Title: primo-1 (Low molecular weight phosphotyrosine protein phosphatase 1) in Drosophila melanogaster

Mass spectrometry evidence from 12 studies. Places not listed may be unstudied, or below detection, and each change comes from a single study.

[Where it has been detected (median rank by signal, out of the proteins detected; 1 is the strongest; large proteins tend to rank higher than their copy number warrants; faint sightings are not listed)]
prepupa [#830 of 6900 (1 study)]
preblastoderm embryo extract [#660 of 2500 (1 study)]
head [#1200 of 4600 (4 studies, 680 to 2100)]
whole body [#1100 of 3100 (3 studies, 940 to 1600)]
larva [#1500 of 5100 (2 studies, 1000 to 1900)]
testis [#2100 of 5700 (1 study)]
S2R+ cells [#2200 of 4200 (1 study)]

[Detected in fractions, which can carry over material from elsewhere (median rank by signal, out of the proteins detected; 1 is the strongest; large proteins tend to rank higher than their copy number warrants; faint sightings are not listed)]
L2-4 cells, cytoplasm [#910 of 3300 (1 study)]